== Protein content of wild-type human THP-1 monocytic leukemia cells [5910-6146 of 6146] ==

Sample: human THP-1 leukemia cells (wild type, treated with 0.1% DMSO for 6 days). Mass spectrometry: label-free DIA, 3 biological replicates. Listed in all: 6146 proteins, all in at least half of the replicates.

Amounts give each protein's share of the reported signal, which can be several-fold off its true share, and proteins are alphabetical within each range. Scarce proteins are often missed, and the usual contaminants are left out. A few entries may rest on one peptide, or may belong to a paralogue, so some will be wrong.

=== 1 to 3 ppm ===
Gene name,Accession,Name
ADCYAP1R1,P41586,Pituitary adenylate cyclase-activating polypeptide type I receptor
ALKBH1,Q13686,Nucleic acid dioxygenase ALKBH1
CEP57L1,Q8IYX8,Centrosomal protein CEP57L1
CHD6,Q8TD26,Chromodomain-helicase-DNA-binding protein 6
CIMAP3,Q8TCI5,Ciliary microtubule-associated protein 3
CLDN34,H7C241,Claudin-34
CPNE6,O95741,Copine-6
CYP2C9,P11712,Cytochrome P450 2C9
FAM27C,FAM27C,
FAM43B,Q6ZT52,Protein FAM43B
GTF2H4,Q92759,General transcription factor IIH subunit 4
GTPBP3,Q969Y2,"5-taurinomethyluridine-[tRNA] synthase subunit GTPB3, mitochondrial"
HDAC5,Q9UQL6,Histone deacetylase 5
HDAC8,Q9BY41,Histone deacetylase 8
KIAA2013,Q8IYS2,Uncharacterized protein KIAA2013
KLHDC7B,Q96G42,Kelch domain-containing protein 7B
KRIT1,O00522,Krev interaction trapped protein 1
LAPTM4B,Q86VI4,Lysosomal-associated transmembrane protein 4B
LBX2,Q6XYB7,Transcription factor LBX2
LDLRAD3,Q86YD5,Low-density lipoprotein receptor class A domain-containing protein 3
MASP2,O00187,Mannan-binding lectin serine protease 2
MKRN4P,Q13434,Putative E3 ubiquitin-protein ligase makorin-4
MND1,Q9BWT6,Meiotic nuclear division protein 1 homolog
MOGAT3,Q86VF5,2-acylglycerol O-acyltransferase 3
MSANTD7,A0A1W2PQ72,Myb/SANT-like DNA-binding domain-containing protein 7
NLRP8,Q86W28,"NACHT, LRR and PYD domains-containing protein 8"
NOG,Q13253,Noggin
NR1H4,Q96RI1,Bile acid receptor
OR10G3,Q8NGC4,Olfactory receptor 10G3
PAFAH2,Q99487,"Platelet-activating factor acetylhydrolase 2, cytoplasmic"
PAN3,Q58A45,PAN2-PAN3 deadenylation complex subunit PAN3
PUS10,Q3MIT2,tRNA pseudouridine synthase Pus10
RAI1,Q7Z5J4,Retinoic acid-induced protein 1
RBAKDN,A6NC62,RBAK downstream neighbor protein
SHPRH,Q149N8,E3 ubiquitin-protein ligase SHPRH
SLC30A1,Q9Y6M5,Proton-coupled zinc antiporter SLC30A1
SLC30A4,O14863,Probable proton-coupled zinc antiporter SLC30A4
SOS1,Q07889,Son of sevenless homolog 1
SPRYD7,Q5W111,SPRY domain-containing protein 7
TBC1D16,Q8TBP0,TBC1 domain family member 16
TBC1D30,Q9Y2I9,TBC1 domain family member 30
TEX54,A0A1B0GVG6,Testis-expressed protein 54
TIAL1,Q01085,Nucleolysin TIAR
TMEM176B,Q3YBM2,Transmembrane protein 176B
TMEM187,Q14656,Transmembrane protein 187
TRAJ6,TRAJ6,
TRGV10,A0A0A0MS01,Probable non-functional T cell receptor gamma variable 10
TTC33,Q6PID6,Tetratricopeptide repeat protein 33
TUBGCP5,Q96RT8,Gamma-tubulin complex component 5
VSX1,Q9NZR4,Visual system homeobox 1
ZBTB17,Q13105,Zinc finger and BTB domain-containing protein 17
ZBTB46,Q86UZ6,Zinc finger and BTB domain-containing protein 46
ZDHHC23,Q8IYP9,Palmitoyltransferase ZDHHC23
ZNF33B,Q06732,Zinc finger protein 33B
ZNF841,Q6ZN19,Zinc finger protein 841

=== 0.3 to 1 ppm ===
Gene,Accession,Description
ABITRAM,Q9NX38,Protein Abitram
ACADL,P28330,"Long-chain specific acyl-CoA dehydrogenase, mitochondrial"
ACOX2,Q99424,Peroxisomal acyl-coenzyme A oxidase 2
ACTB,P60709,"Actin, cytoplasmic 1"
ACTR1B,P42025,Beta-centractin
AIM2,O14862,Interferon-inducible protein AIM2
AKIRIN2,Q53H80,Akirin-2
AMFR,Q9UKV5,E3 ubiquitin-protein ligase AMFR
ANKRD34A,Q69YU3,Ankyrin repeat domain-containing protein 34A
APBB1,O00213,Amyloid beta precursor protein binding family B member 1
ARL2,P36404,ADP-ribosylation factor-like protein 2
ARSK,Q6UWY0,Arylsulfatase K
ASB8,Q9H765,Ankyrin repeat and SOCS box protein 8
ATP1B2,P14415,Sodium/potassium-transporting ATPase subunit beta-2
BLOC1S6,Q9UL45,Biogenesis of lysosome-related organelles complex 1 subunit 6
BMP10,O95393,Bone morphogenetic protein 10
C1RL,Q9NZP8,Complement C1r subcomponent-like protein
C22orf39,Q6P5X5,Synaptic plasticity regulator PANTS
C6orf118,Q5T5N4,Uncharacterized protein C6orf118
CACNA2D3,Q8IZS8,Voltage-dependent calcium channel subunit alpha-2/delta-3
CBFA2T2,O43439,Protein CBFA2T2
CCDC179,H3BU77,Coiled-coil domain-containing protein 179
CDC25B,P30305,M-phase inducer phosphatase 2
CDK20,Q8IZL9,Cyclin-dependent kinase 20
CHCHD5,Q9BSY4,Coiled-coil-helix-coiled-coil-helix domain-containing protein 5
CHST5,Q9GZS9,Carbohydrate sulfotransferase 5
COL8A2,P25067,Collagen alpha-2(VIII) chain
COLEC10,Q9Y6Z7,Collectin-10
COX14,Q96I36,Cytochrome c oxidase assembly protein COX14
CTHRC1,Q96CG8,Collagen triple helix repeat-containing protein 1
E2F3,O00716,Transcription factor E2F3
ELAVL4,P26378,ELAV-like protein 4
EMILIN2,Q9BXX0,EMILIN-2
EPHB2,P29323,Ephrin type-B receptor 2
ERAS,Q7Z444,GTPase ERas
ERICH3,Q5RHP9,Glutamate-rich protein 3
ETS2,P15036,Protein C-ets-2
FAM110C,Q1W6H9,Protein FAM110C
FAM117B,Q6P1L5,Protein FAM117B
FAM199X,Q6PEV8,Protein FAM199X
FAM47E,Q6ZV65,Protein FAM47E
FBXL8,Q96CD0,F-box/LRR-repeat protein 8
FBXO38,Q6PIJ6,F-box only protein 38
FOXE1,O00358,Forkhead box protein E1
GBX1,Q14549,Homeobox protein GBX-1
GDE1,Q9NZC3,Glycerophosphodiester phosphodiesterase 1
GFI1B,Q5VTD9,Zinc finger protein Gfi-1b
GGT7,Q9UJ14,Glutathione hydrolase 7
GNAL,P38405,Guanine nucleotide-binding protein G(olf) subunit alpha
GNB3,P16520,Guanine nucleotide-binding protein G(I)/G(S)/G(T) subunit beta-3
GOLGA4,Q13439,Golgin subfamily A member 4
GPANK1,O95872,G patch domain and ankyrin repeat-containing protein 1
GPER1,Q99527,G-protein coupled estrogen receptor 1
GRIK1,P39086,"Glutamate receptor ionotropic, kainate 1"
GUCY1B2,O75343,Guanylate cyclase soluble subunit beta-2
HAUS1,Q96CS2,HAUS augmin-like complex subunit 1
HBP1,O60381,HMG box-containing protein 1
HEMGN,Q9BXL5,Hemogen
HIGD1C,A8MV81,HIG1 domain family member 1C
HMBOX1,Q6NT76,Homeobox-containing protein 1
HMGB1P1,B2RPK0,High mobility group protein B1-like 1
HOXD13,P35453,Homeobox protein Hox-D13
HOXD3,P31249,Homeobox protein Hox-D3
HS3ST1,O14792,Heparan sulfate glucosamine 3-O-sulfotransferase 1
ICOSLG,O75144,ICOS ligand
IQCJ-SCHIP1,B3KU38,IQCJ-SCHIP1 readthrough transcript protein
ISX,Q2M1V0,Intestine-specific homeobox
JPT2,Q9H910,Jupiter microtubule associated homolog 2
KCNA10,Q16322,Potassium voltage-gated channel subfamily A member 10
KCNA2,P16389,Potassium voltage-gated channel subfamily A member 2
KCNH2,Q12809,Voltage-gated inwardly rectifying potassium channel KCNH2
KCNMB1,Q16558,Calcium-activated potassium channel subunit beta-1
KLHL30-AS1,Q8NEE0,Putative uncharacterized protein KLHL30-AS1
L3MBTL1,Q9Y468,Lethal(3)malignant brain tumor-like protein 1
LARP1B,Q659C4,La-related protein 1B
LINC02876,LINC02876,
MCPH1,Q8NEM0,Microcephalin
MDGA1,Q8NFP4,MAM domain-containing glycosylphosphatidylinositol anchor protein 1
MFAP5,Q13361,Microfibrillar-associated protein 5
MFSD9,Q8NBP5,Major facilitator superfamily domain-containing protein 9
MGAT3,Q09327,"Beta-1,4-mannosyl-glycoprotein 4-beta-N-acetylglucosaminyltransferase"
MGME1,Q9BQP7,Mitochondrial genome maintenance exonuclease 1
MICALL2,Q8IY33,MICAL-like protein 2
MIR7-3HG,Q8N6C7,Putative uncharacterized protein encoded by MIR7-3HG
MOB2,Q70IA6,MOB kinase activator 2
MPHOSPH9,Q99550,M-phase phosphoprotein 9
MPP4,Q96JB8,MAGUK p55 subfamily member 4
MTRR,Q9UBK8,Methionine synthase reductase
MYH1,P12882,Myosin-1
NAA38,Q9BRA0,"N-alpha-acetyltransferase 38, NatC auxiliary subunit"
NAT16,Q8N8M0,Probable N-acetyltransferase 16
NCALD,P61601,Neurocalcin-delta
NDUFAF5,Q5TEU4,"Arginine-hydroxylase NDUFAF5, mitochondrial"
NFE4,Q86UQ8,Transcription factor NF-E4
NHSL1,Q5SYE7,NHS-like protein 1
NT5DC2,Q9H857,5'-nucleotidase domain-containing protein 2
OBP2B,Q9NPH6,Odorant-binding protein 2b
OR1D2,P34982,Olfactory receptor 1D2
OR1S2,Q8NGQ3,Olfactory receptor 1S2
OR2T11,Q8NH01,Olfactory receptor 2T11
OTOA,Q7RTW8,Otoancorin
PCDH8,O95206,Protocadherin-8
PCDHB3,Q9Y5E6,Protocadherin beta-3
PCNX3,Q9H6A9,Pecanex-like protein 3
PELI2,Q9HAT8,E3 ubiquitin-protein ligase pellino homolog 2
PEX5,P50542,Peroxisomal targeting signal 1 receptor
PHACTR4,Q8IZ21,Phosphatase and actin regulator 4
PHF20,Q9BVI0,PHD finger protein 20
PITPNM2,Q9BZ72,Membrane-associated phosphatidylinositol transfer protein 2
PLA2R1,Q13018,Secretory phospholipase A2 receptor
PLEKHG4B,Q96PX9,Pleckstrin homology domain-containing family G member 4B
PPM1M,Q96MI6,Protein phosphatase 1M
PRAMEF17,Q5VTA0,PRAME family member 17
PRPF39,Q86UA1,Pre-mRNA-processing factor 39
PSRC1,Q6PGN9,Proline/serine-rich coiled-coil protein 1
PTPRT,O14522,Receptor-type tyrosine-protein phosphatase T
RBFA,Q8N0V3,"Putative ribosome-binding factor A, mitochondrial"
REXO2,Q9Y3B8,"Oligoribonuclease, mitochondrial"
RGL2,O15211,Ral guanine nucleotide dissociation stimulator-like 2
RHBDL2,Q9NX52,Rhomboid-related protein 2
RHOB,P62745,Rho-related GTP-binding protein RhoB
RHOJ,Q9H4E5,Rho-related GTP-binding protein RhoJ
RSL24D1,Q9UHA3,Probable ribosome biogenesis protein RLP24
RTKN,Q9BST9,Rhotekin
SCGB1C2,P0DMR2,Secretoglobin family 1C member 2
SCGB2A1,O75556,Mammaglobin-B
SCRT2,Q9NQ03,Transcriptional repressor scratch 2
SDC4,P31431,Syndecan-4
SEMA4C,Q9C0C4,Semaphorin-4C
SHCBP1L,Q9BZQ2,Testicular spindle-associated protein SHCBP1L
SLC25A39,Q9BZJ4,Mitochondrial glutathione transporter SLC25A39
SLC25A41,Q8N5S1,Mitochondrial carrier protein SCaMC-3L
SLC35C1,Q96A29,GDP-fucose transporter 1
SLFN5,Q08AF3,Schlafen family member 5
SLIT2,O94813,Slit homolog 2 protein
SND1-IT1,Q9HBX3,Uncharacterized protein encoded by SND1-IT1
SOCS6,O14544,Suppressor of cytokine signaling 6
SYT11,Q9BT88,Synaptotagmin-11
TEKTL1,Q8IYK2,Tektin-like protein 1
TEX19,Q8NA77,Testis-expressed protein 19
TLE2,Q04725,Transducin-like enhancer protein 2
TMEM9,Q9P0T7,Proton-transporting V-type ATPase complex assembly regulator TMEM9
TMEM94,Q12767,Transmembrane protein 94
TNFRSF18,Q9Y5U5,Tumor necrosis factor receptor superfamily member 18
TNFRSF1B,P20333,Tumor necrosis factor receptor superfamily member 1B
TOGARAM1,Q9Y4F4,TOG array regulator of axonemal microtubules protein 1
TPO,P07202,Thyroid peroxidase
TRAJ12,TRAJ12,
TRAV1-2,A0A0B4J238,T cell receptor alpha variable 1-2
TRPS1,Q9UHF7,Zinc finger transcription factor Trps1
TSPAN12,O95859,Tetraspanin-12
UMAD1,C9J7I0,UBAP1-MVB12-associated (UMA)-domain containing protein 1
UNKL,Q9H9P5,Putative E3 ubiquitin-protein ligase UNKL
URGCP,Q8TCY9,Up-regulator of cell proliferation
VWA1,Q6PCB0,von Willebrand factor A domain-containing protein 1
ZBTB24,O43167,Zinc finger and BTB domain-containing protein 24
ZBTB41,Q5SVQ8,Zinc finger and BTB domain-containing protein 41
ZBTB8B,Q8NAP8,Zinc finger and BTB domain-containing protein 8B
ZNF268,Q14587,Zinc finger protein 268
ZNF275,Q9NSD4,Zinc finger protein 275
ZNF300,Q96RE9,Zinc finger protein 300
ZNF420,Q8TAQ5,Zinc finger protein 420
ZNF562,Q6V9R5,Zinc finger protein 562
ZNF675,Q8TD23,Zinc finger protein 675
ZNF846,Q147U1,Zinc finger protein 846

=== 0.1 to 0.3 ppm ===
Gene,Accession,Description
CCDC197,Q8NCU1,Uncharacterized protein CCDC197
CCM2,Q9BSQ5,Cerebral cavernous malformations 2 protein
CIMAP2,Q3ZCV2,Ciliary microtubule-associated protein 2
CNST,Q6PJW8,Consortin
GCM1,Q9NP62,Chorion-specific transcription factor GCMa
GTF2H2,Q13888,General transcription factor IIH subunit 2
MAGEB18,Q96M61,Melanoma-associated antigen B18
NEURL4,Q96JN8,Neuralized-like protein 4
NT5C1B,Q96P26,Cytosolic 5'-nucleotidase 1B
OR2B3,O76000,Putative olfactory receptor 2B3
PCGF2,P35227,Polycomb group RING finger protein 2
PRR12,Q9ULL5,Proline-rich protein 12
PYGM,P11217,"Glycogen phosphorylase, muscle form"
SOCS2,O14508,Suppressor of cytokine signaling 2
SPAG16,Q8N0X2,Sperm-associated antigen 16 protein

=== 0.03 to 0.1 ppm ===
Gene name,Protein id,Description
KCTD5,Q9NXV2,BTB/POZ domain-containing protein KCTD5
SNRNP35,Q16560,U11/U12 small nuclear ribonucleoprotein 35 kDa protein